## Protein abundance in wild-type mouse bladder organoids [1-255 of 9692]

Organoids were grown from wild-type mouse bladder and their whole proteome was measured with isobaric-tag mass spectrometry. They served as the control for organoids lacking ARID1A, a subunit of the SWI/SNF chromatin-remodelling complex that acts as a tumour suppressor and is often mutated in human bladder cancer.

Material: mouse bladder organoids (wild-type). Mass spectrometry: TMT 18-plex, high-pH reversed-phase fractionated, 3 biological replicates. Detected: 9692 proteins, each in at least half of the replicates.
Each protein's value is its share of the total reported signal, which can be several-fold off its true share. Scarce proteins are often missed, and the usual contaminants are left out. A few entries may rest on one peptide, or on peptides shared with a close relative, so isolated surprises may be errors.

Gene,Abundance (ppm)
Ahnak,16000
Eef1a1,11000
Actb,10000
Sfn,9000
Hspa8,7900
Ppia,6800
S100a6,6600
Myh9,6400
Hsp90ab1,6200
Gapdh,6100
Pkm,5500
Plec,5400
Flnb,5400
Anxa2,5300
Eno1,4700
Flna,4600
Eef2,4300
Tuba1c,4100
Dync1h1,4100
Gsta4,4000
Aldoa,3700
Hspd1,3600
Gsto1,3400
Ncl,3200
H1-3,3200
Msn,3000
Slc25a5,3000
Pgk1,2900
Fasn,2800
Ldha,2600
Hsp90b1,2600
Prdx1,2600
Pdia3,2600
Hspa1a,2400
Hspa5,2400
Rps3a,2300
Myof,2300
Vcp,2300
Tln1,2300
Vcl,2200
Eif4a1,2200
Calr,2200
Cltc,2200
Eif3a,2200
Iqgap1,2200
Atp5f1a,2100
Anxa3,2100
P4hb,2100
Rps6,2000
Tkt,2000
Tubb4b,2000
Cfl1,2000
Pfn1,1900
Macf1,1900
Acly,1800
Rpl4,1800
Uba1,1800
Rps2,1700
Dsp,1700
Gpi,1700
Hspa9,1700
Pabpc1,1600
Cct8,1600
Ywhae,1600
Eef1g,1600
Rpl18,1600
Pcbp1,1500
Txn,1500
Atp5f1b,1500
Rrbp1,1500
Rps4x,1500
Anxa1,1500
Aldh3a1,1400
Rpl6,1400
G6pdx,1400
Ppl,1400
Npm1,1300
Hnrnpm,1300
Rps13,1300
Hspa4,1300
Mdh2,1300
Anxa6,1300
Rpl3,1300
Rps14,1300
Rack1,1200
sp,1200
Rpl23a,1200
Hnrnpu,1200
Tpi1,1200
Hnrnpk,1200
Canx,1200
Cct3,1200
Ywhaz,1200
Phb2,1200
Eprs1,1200
Rpl18a,1200
Serpinb5,1200
Lamb1,1200
Lama1,1200
Lad1,1100
Lmna,1100
Stip1,1100
Ezr,1100
Pdia4,1100
Taldo1,1100
Rps3,1100
Anxa4,1100
Ktn1,1100
Pgd,1100
Vars1,1100
Gm20390,1100
Gcn1,1100
Ctnna1,1100
Rps10,1100
Snd1,1100
Hsp90aa1,1100
Rpl7,1100
Tpm1,1100
Rpl10a,1100
Hspb1,1100
Fkbp4,1100
Sptan1,1000
Rps12,1000
Rpl29,1000
St13,1000
Cct7,1000
Ddx3x,1000
Tpt1,1000
Eif4g1,1000
Rps9,1000
Cct5,1000
Iars1,1000
Cs,1000
Rpl30,1000
Got2,990
Rplp0,990
Idh1,990
Mybbp1a,990
Atp1a1,990
Ranbp2,980
Tpr,980
Gdi2,980
Psat1,980
Cct6a,970
Rpl21,970
Rpl27,960
Cct2,960
Prep,950
Map4,950
Chd4,940
Itgb4,930
Mthfd1,930
Bzw1,930
Lamc1,930
Npepps,920
Hdlbp,920
Rpl13,920
Rps18,910
Naa15,910
Tcp1,910
Rpl24,900
Hspe1,900
Capza1,900
Arid1a,890
Slc25a3,890
Anxa5,890
Numa1,890
Ran,880
Rps19,880
Shmt2,880
Sptbn1,870
Cad,870
Eif3l,870
Rps11,870
Rps8,860
Arf3,860
Aco2,850
Dpp3,850
Ddx39b,840
Ddost,840
Copa,840
Ywhag,840
Hyou1,840
Rpn1,840
Psmd2,840
Bcap31,830
Gstp1,820
Serbp1,820
Cct4,820
Lrpprc,820
Ckap4,820
S100a11,820
Pls3,810
Csde1,810
Fabp5,810
Rpl13a,800
Kif5b,800
Tagln2,800
Hnrnpa2b1,800
Qars1,790
Rpl5,790
Akr1a1,780
Pdcd6ip,780
Ddx5,780
Etfb,770
Rpl12,770
Tpp2,760
Eef1d,760
Golgb1,760
Akr1b1,760
Acaca,740
Tpm4,740
Tmod3,740
Atp2a2,740
Ppp2r1a,730
Pa2g4,730
Ctnnd1,730
Ap2b1,730
Myl6,730
Gsn,730
Atic,720
Ubr4,720
Gart,720
Phb1,710
Jup,710
Dstn,710
Ipo5,710
Serpinb6a,710
Gars1,700
Rps7,700
Krt7,700
Rplp2,700
Rpl15,700
Tufm,700
Kxd1,700
Rps23,700
Huwe1,700
Snrnp200,700
S100a14,690
Niban2,690
Por,690
Clip1,690
Aars1,680
Cbr2,680
Mdh1,680
Ephx1,680
Immt,680
Rab11a,680
Caprin1,680
Hadha,680
Rpsa,680
Pgam1,680
Psmc1,680
Prrc2c,680
Rab1a,670

The most abundant proteins are the usual core of cultured epithelial cells: actin, filamins, plectin and the large scaffold AHNAK, translation elongation factors, chaperones such as HSC70 and HSP90, and glycolytic enzymes. The epithelial marker 14-3-3 sigma (Sfn) ranks high, as do S100-A6 and annexin A3. The glutathione S-transferases GSTA4 and GSTO1 are also prominent. Values are each protein's share of the total measured intensity, not absolute amounts.